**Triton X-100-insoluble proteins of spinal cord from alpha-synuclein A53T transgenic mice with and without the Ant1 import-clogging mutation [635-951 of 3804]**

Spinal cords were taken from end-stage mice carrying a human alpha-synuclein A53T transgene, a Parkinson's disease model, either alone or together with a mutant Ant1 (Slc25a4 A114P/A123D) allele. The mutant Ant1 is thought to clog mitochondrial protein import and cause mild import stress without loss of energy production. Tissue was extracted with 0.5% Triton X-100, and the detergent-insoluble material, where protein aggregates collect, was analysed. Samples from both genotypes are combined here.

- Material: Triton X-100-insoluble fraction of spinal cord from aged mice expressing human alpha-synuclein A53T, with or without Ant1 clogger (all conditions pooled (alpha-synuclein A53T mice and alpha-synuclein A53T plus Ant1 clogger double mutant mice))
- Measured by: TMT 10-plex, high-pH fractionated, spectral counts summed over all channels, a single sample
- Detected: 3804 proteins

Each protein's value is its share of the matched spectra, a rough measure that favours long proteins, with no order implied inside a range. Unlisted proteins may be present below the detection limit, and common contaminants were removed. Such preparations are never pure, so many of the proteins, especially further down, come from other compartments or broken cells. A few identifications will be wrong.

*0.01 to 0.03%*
ATP-dependent translocase ABCB1 (Abcb1a); ATP-binding cassette sub-family D member 3 (Abcd3); Lysophosphatidylserine lipase ABHD12 (Abhd12); Acetyl-CoA carboxylase 1 (Acaca); Apoptotic chromatin condensation inducer in the nucleus (Acin1); Acyl-coenzyme A thioesterase 11 (Acot11); Long-chain-fatty-acid--CoA ligase ACSBG1 (Acsbg1); Actin-related protein 2 (Actr2); ArfGAP with dual PH domains 1 (Adap1); Adenylosuccinate synthetase isozyme 1 (Adss1); Mitochondrial inner membrane m-AAA protease component AFG3L2 (Afg3l2); Jouberin (Ahi1); Activator of 90 kDa heat shock protein ATPase homolog 1 (Ahsa1); Aldehyde dehydrogenase family 3 member B1 (Aldh3b1); Succinate-semialdehyde dehydrogenase, mitochondrial (Aldh5a1); Amphiphysin (Amph); Acidic leucine-rich nuclear phosphoprotein 32 family member A (Anp32a); AP-1 complex subunit beta-1 (Ap1b1); AP-2 complex subunit sigma (Ap2s1); Amyloid-beta precursor protein (App); Rho guanine nucleotide exchange factor 2 (Arhgef2); Actin-related protein 2/3 complex subunit 2 (Arpc2).
Plasma membrane calcium-transporting ATPase 1 (Atp2b1); ATP synthase F(0) complex subunit e, mitochondrial (Atp5me); Probable phospholipid-transporting ATPase IIA (Atp9a); B-cell receptor-associated protein 31 (Bcap31); Bcl-2-associated transcription factor 1 (Bclaf1); Biglycan (Bgn); Complement C1q subcomponent subunit A (C1qa); Complement C1q subcomponent subunit B (C1qb); Complement component 1 Q subcomponent-binding protein, mitochondrial (C1qbp); Complement C4-B (C4b); Voltage-dependent calcium channel subunit alpha-2/delta-2 (Cacna2d2); Voltage-dependent calcium channel subunit alpha-2/delta-3 (Cacna2d3); Multifunctional protein CAD (Cad); Cell adhesion molecule 3 (Cadm3); Cell adhesion molecule 4 (Cadm4); Calpain-5 (Capn5); Caprin-1 (Caprin1); Peripheral plasma membrane protein CASK (Cask); Carbonyl reductase [NADPH] 1 (Cbr1); Cyclin-dependent kinase 5 (Cdk5); Phosphatidate cytidylyltransferase 2 (Cds2); Centromere protein V (Cenpv).
Centrosomal protein of 170 kDa (Cep170); Centrosomal protein of 170 kDa protein B (Cep170b); MICOS complex subunit Mic25 (Chchd6); CDGSH iron-sulfur domain-containing protein 1 (Cisd1); Chloride intracellular channel protein 4 (Clic4); Calponin-3 (Cnn3); Collagen alpha-2(IV) chain (Col4a2); Collagen alpha-1(VI) chain (Col6a1); Collagen alpha-2(VI) chain (Col6a2); COP9 signalosome complex subunit 4 (Cops4); Cytochrome c oxidase subunit 6A1, mitochondrial (Cox6a1); Cytochrome c oxidase subunit 7A2, mitochondrial (Cox7a2); Complexin-1 (Cplx1); Carboxypeptidase M (Cpm); Cold shock domain-containing protein E1 (Csde1); Casein kinase II subunit beta (Csnk2b); Cysteine and glycine-rich protein 1 (Csrp1); Catenin alpha-1 (Ctnna1); Catenin delta-1 (Ctnnd1); Cathepsin B (Ctsb); Cathepsin D (Ctsd); Src substrate cortactin (Cttn).
CYFIP-related Rac1 interactor B (Cyrib); Disheveled-associated activator of morphogenesis 1 (Daam1); Aspartate--tRNA ligase, cytoplasmic (Dars1); Serine/threonine-protein kinase DCLK2 (Dclk2); Probable ATP-dependent RNA helicase DDX17 (Ddx17); Desmin (Des); Diacylglycerol kinase iota (Dgki); Dehydrogenase/reductase SDR family member 1 (Dhrs1); ATP-dependent RNA helicase DHX15 (Dhx15); ATP-dependent RNA helicase DHX30 (Dhx30); Disks large homolog 2 (Dlg2); DnaJ homolog subfamily A member 3, mitochondrial (Dnaja3); DnaJ homolog subfamily C member 11 (Dnajc11); Dynamin-1-like protein (Dnm1l); Dedicator of cytokinesis protein 10 (Dock10); Dedicator of cytokinesis protein 7 (Dock7); Destrin (Dstn); Dual specificity protein phosphatase 15 (Dusp15); Cytoplasmic dynein 1 intermediate chain 2 (Dync1i2); Cytoplasmic dynein 1 light intermediate chain 2 (Dync1li2); Dynein light chain 1, cytoplasmic (Dynll1); Elongation factor 1-gamma (Eef1g).
116 kDa U5 small nuclear ribonucleoprotein component (Eftud2); EH domain-containing protein 1 (Ehd1); Eukaryotic translation initiation factor 3 subunit H (Eif3h); Eukaryotic translation initiation factor 3 subunit I (Eif3i); Eukaryotic translation initiation factor 3 subunit L (Eif3l); Eukaryotic initiation factor 4A-II (Eif4a2); Eukaryotic initiation factor 4A-III (Eif4a3); ELAV-like protein 1 (Elavl1); Elongator complex protein 1 (Elp1); Echinoderm microtubule-associated protein-like 2 (Eml2); Endonuclease domain-containing 1 protein (Endod1); Protein 4.1 (Epb41); Epoxide hydrolase 1 (Ephx1); Bifunctional glutamate/proline--tRNA ligase (Eprs1); Epidermal growth factor receptor substrate 15-like 1 (Eps15l1); Electron transfer flavoprotein subunit alpha, mitochondrial (Etfa); Ecotropic viral integration site 5 like (Evi5l); Ezrin (Ezr); Fibrillin-1 (Fbn1); Fibrinogen alpha chain (Fga); Fibrinogen beta chain (Fgb); Ferritin heavy chain (Fth1).
Ras GTPase-activating protein-binding protein 2 (G3bp2); Glucose-6-phosphate 1-dehydrogenase X (G6pdx); Glycine--tRNA ligase (Gars1); Golgi apparatus protein 1 (Glg1); Golgi-associated plant pathogenesis-related protein 1 (Glipr2); Glyoxalase domain-containing protein 4 (Glod4); Glycine receptor subunit alpha-1 (Glra1); Guanine nucleotide-binding protein G(I)/G(S)/G(O) subunit gamma-2 (Gng2); Glutathione S-transferase Mu 5 (Gstm5); Histone H2A.Z (H2az1); Histone H2B type 3-B (H2bc26); Very-long-chain (3R)-3-hydroxyacyl-CoA dehydratase 3 (Hacd3); Histidine--tRNA ligase, cytoplasmic (Hars1); Potassium/sodium hyperpolarization-activated cyclic nucleotide-gated channel 2 (Hcn2); Hepatic and glial cell adhesion molecule (Hepacam); Heterogeneous nuclear ribonucleoprotein A1 (Hnrnpa1); Heterogeneous nuclear ribonucleoprotein A/B (Hnrnpab); Heterogeneous nuclear ribonucleoprotein D0 (Hnrnpd); Heterogeneous nuclear ribonucleoprotein H2 (Hnrnph2); Heterogeneous nuclear ribonucleoprotein H3 (Hnrnph3); Homer protein homolog 1 (Homer1); Heat shock-related 70 kDa protein 2 (Hspa2).
Serine protease HTRA1 (Htra1); Isocitrate dehydrogenase [NADP] cytoplasmic (Idh1); Interleukin enhancer-binding factor 3 (Ilf3); IQ motif and SEC7 domain-containing protein 3 (Iqsec3); Inter-alpha-trypsin inhibitor heavy chain H5 (Itih5); Potassium voltage-gated channel subfamily A member 2 (Kcna2); Kinesin heavy chain isoform 5C (Kif5c); Kinesin light chain 1 (Klc1); GTPase KRas (Kras); Kinectin (Ktn1); Laminin subunit alpha-1 (Lama1); Laminin subunit alpha-4 (Lama4); LanC-like protein 2 (Lancl2); La-related protein 1 (Larp1); L-lactate dehydrogenase A chain (Ldha); Mitochondrial proton/calcium exchanger protein (Letm1); Leucine-rich glioma-inactivated protein 1 (Lgi1); Leucine-rich repeat LGI family member 2 (Lgi2); Leucine-rich PPR motif-containing protein, mitochondrial (Lrpprc); Leucine-rich repeat-containing protein 57 (Lrrc57); Leucine zipper protein 1 (Luzp1); Lymphocyte antigen 6H (Ly6h).
MAP7 domain-containing protein 1 (Map7d1); MAP7 domain-containing protein 2 (Map7d2); Mitogen-activated protein kinase 1 (Mapk1); Microtubule-associated protein RP/EB family member 3 (Mapre3); MAP/microtubule affinity-regulating kinase 3 (Mark3); Calcium uniporter protein, mitochondrial (Mcu); Malectin (Mlec); MAGUK p55 subfamily member 2 (Mpp2); Myosin phosphatase Rho-interacting protein (Mprip); Mitochondrial carrier homolog 1 (Mtch1); Protein LYRIC (Mtdh); C-1-tetrahydrofolate synthase, cytoplasmic (Mthfd1); Metaxin-2 (Mtx2); Myosin-1 (Myh1); Myosin-7 (Myh7); Unconventional myosin-Ic (Myo1c); Nucleosome assembly protein 1-like 4 (Nap1l4); Alpha-soluble NSF attachment protein (Napa); Gamma-soluble NSF attachment protein (Napg); Asparagine--tRNA ligase, cytoplasmic (Nars1); Neuronal calcium sensor 1 (Ncs1); Protein NDRG1 (Ndrg1).
Protein NDRG2 (Ndrg2); NADH dehydrogenase [ubiquinone] 1 alpha subcomplex subunit 13 (Ndufa13); NADH dehydrogenase [ubiquinone] 1 alpha subcomplex subunit 3 (Ndufa3); NADH dehydrogenase [ubiquinone] 1 alpha subcomplex subunit 6 (Ndufa6); NADH dehydrogenase [ubiquinone] 1 alpha subcomplex subunit 8 (Ndufa8); NADH dehydrogenase [ubiquinone] 1 beta subcomplex subunit 4 (Ndufb4); NADH dehydrogenase [ubiquinone] 1 beta subcomplex subunit 5, mitochondrial (Ndufb5); NADH dehydrogenase [ubiquinone] 1 beta subcomplex subunit 6 (Ndufb6); NADH dehydrogenase [ubiquinone] 1 beta subcomplex subunit 8, mitochondrial (Ndufb8); NADH dehydrogenase [ubiquinone] 1 beta subcomplex subunit 9 (Ndufb9); NADH dehydrogenase [ubiquinone] 1 subunit C2 (Ndufc2); NADH dehydrogenase [ubiquinone] iron-sulfur protein 4, mitochondrial (Ndufs4); NADH dehydrogenase [ubiquinone] iron-sulfur protein 6, mitochondrial (Ndufs6); E3 ubiquitin-protein ligase NEDD4 (Nedd4); Neuronal growth regulator 1 (Negr1); Nucleoside diphosphate kinase B (Nme2); Nucleolar protein 56 (Nop56); Nucleolar protein 58 (Nop58); Neurexin-3 (Nrxn3); Neurotrimin (Ntm); Obg-like ATPase 1 (Ola1); Succinyl-CoA:3-ketoacid coenzyme A transferase 1, mitochondrial (Oxct1).
PALM2-AKAP2 fusion protein (Pakap); Protein-L-isoaspartate(D-aspartate) O-methyltransferase (Pcmt1); Astrocytic phosphoprotein PEA-15 (Pea15); Profilin-1 (Pfn1); Profilin-2 (Pfn2); 6-phosphogluconate dehydrogenase, decarboxylating (Pgd); Phosphoglucomutase-1 (Pgm1); Pleckstrin homology-like domain family B member 1 (Phldb1); Phytanoyl-CoA hydroxylase-interacting protein-like (Phyhipl); Phosphatidylinositol 4-kinase alpha (Pi4ka); Phosphatidylinositol 5-phosphate 4-kinase type-2 alpha (Pip4k2a); 1-phosphatidylinositol 4,5-bisphosphate phosphodiesterase (Plcb4); Pleckstrin homology domain-containing family A member 6 (Plekha6); Plastin-3 (Pls3); Pinin (Pnn); Peptidyl-prolyl cis-trans isomerase B (Ppib); Protein phosphatase 3 catalytic subunit alpha (Ppp3ca); Calcineurin subunit B type 1 (Ppp3r1); Serine/threonine-protein phosphatase 5 (Ppp5c); cAMP-dependent protein kinase type I-alpha regulatory subunit (Prkar1a); PH and SEC7 domain-containing protein 3 (Psd3); PC4 and SFRS1-interacting protein (Psip1).
Proteasome subunit alpha type-3 (Psma3); Proteasome subunit alpha type-6 (Psma6); 26S proteasome regulatory subunit 4 (Psmc1); 26S proteasome non-ATPase regulatory subunit 1 (Psmd1); 26S proteasome non-ATPase regulatory subunit 2 (Psmd2); 26S proteasome non-ATPase regulatory subunit 3 (Psmd3); Parvalbumin alpha (Pvalb); Ras-related protein Rab-10 (Rab10); Ras-related protein Rab-14 (Rab14); Ras-related protein Rab-2A (Rab2a); Ras-related protein Rab-35 (Rab35); Ras-related protein Rab-5C (Rab5c); Ras-related protein Rab-6A (Rab6a); Rap guanine nucleotide exchange factor 4 (Rapgef4); Ras-specific guanine nucleotide-releasing factor 1 (Rasgrf1); Ras-specific guanine nucleotide-releasing factor 2 (Rasgrf2); RNA-binding protein 14 (Rbm14); 2-iminobutanoate/2-iminopropanoate deaminase (Rida); Protein XRP2 (Rp2); Large ribosomal subunit protein eL14 (Rpl14); Large ribosomal subunit protein uL22 (Rpl17); Large ribosomal subunit protein eL20 (Rpl18a).
Large ribosomal subunit protein uL14 (Rpl23); Large ribosomal subunit protein eL29 (Rpl29); Large ribosomal subunit protein eL33 (Rpl35a); Large ribosomal subunit protein P2 (Rplp2); Small ribosomal subunit protein uS17 (Rps11); Small ribosomal subunit protein eS12 (Rps12); Small ribosomal subunit protein eS17 (Rps17); Small ribosomal subunit protein uS7 (Rps5); Reticulon-1 (Rtn1); Reticulon-3 (Rtn3); RuvB-like 1 (Ruvbl1); Protein S100-A6 (S100a6); Phosphatidylinositol-3-phosphatase SAC1 (Sacm1l); Serine--tRNA ligase, cytoplasmic (Sars1); Saccharopine dehydrogenase-like oxidoreductase (Sccpdh); Sec1 family domain-containing protein 1 (Scfd1); Secretogranin-2 (Scg2); Secernin-1 (Scrn1); Neuronal-specific septin-3 (Septin3); Septin-5 (Septin5); Septin-9 (Septin9); SERPINE1 mRNA-binding protein 1 (Serbp1).
Serine protease inhibitor A3N (Serpina3n); Splicing factor 3B subunit 1 (Sf3b1); Sideroflexin-5 (Sfxn5); Sickle tail protein (Skt); Mitochondrial glutamate carrier 2 (Slc25a18); Mitochondrial glutamate carrier 1 (Slc25a22); Mitochondrial adenyl nucleotide antiporter SLC25A25 (Slc25a25); Sodium- and chloride-dependent GABA transporter 3 (Slc6a11); Sodium- and chloride-dependent glycine transporter 2 (Slc6a5); Sodium- and chloride-dependent glycine transporter 1 (Slc6a9); Structural maintenance of chromosomes protein 1A (Smc1a); Synaptosomal-associated protein 47 (Snap47); Sorting nexin-1 (Snx1); Superoxide dismutase [Mn], mitochondrial (Sod2); Proto-oncogene tyrosine-protein kinase Src (Src); Serine/arginine repetitive matrix protein 2 (Srrm2); Serine/arginine-rich splicing factor 2 (Srsf2); Serine/arginine-rich splicing factor 3 (Srsf3); Lupus La protein homolog (Ssb); Stathmin (Stmn1); Syntaxin-binding protein 3 (Stxbp3); Syntaxin-binding protein 6 (Stxbp6).
FACT complex subunit SPT16 (Supt16h); Synapsin-2 (Syn2); Heterogeneous nuclear ribonucleoprotein Q (Syncrip); Transaldolase (Taldo1); TAR DNA-binding protein 43 (Tardbp); TBC1 domain family member 10B (Tbc1d10b); Very-long-chain enoyl-CoA reductase (Tecr); Protein-glutamine gamma-glutamyltransferase 2 (Tgm2); Tropomodulin-1 (Tmod1); Thioredoxin-related transmembrane protein 2 (Tmx2); Tensin-1 (Tns1); Mitochondrial import receptor subunit TOM40 homolog (Tomm40); Tropomyosin alpha-4 chain (Tpm4); Tripeptidyl-peptidase 2 (Tpp2); Transformer-2 protein homolog beta (Tra2b); Tripartite motif-containing protein 2 (Trim2); Triple functional domain protein (Trio); Transient receptor potential cation channel subfamily M member 3 (Trpm3); Thioredoxin-like protein 1 (Txnl1); Ubiquitin-conjugating enzyme E2 N (Ube2n); Nucleolar transcription factor 1 (Ubtf); UTP--glucose-1-phosphate uridylyltransferase (Ugp2).
Vesicle-associated membrane protein 3 (Vamp3); Synaptic vesicle membrane protein VAT-1 homolog (Vat1); Vacuolar protein sorting-associated protein 18 homolog (Vps18); Vacuolar protein sorting-associated protein 33A (Vps33a); Vacuolar protein sorting-associated protein 35 (Vps35); von Willebrand factor A domain-containing protein 5A (Vwa5a); Tryptophan--tRNA ligase, cytoplasmic (Wars1); WD repeat-containing protein 47 (Wdr47); 14-3-3 protein beta/alpha (Ywhab).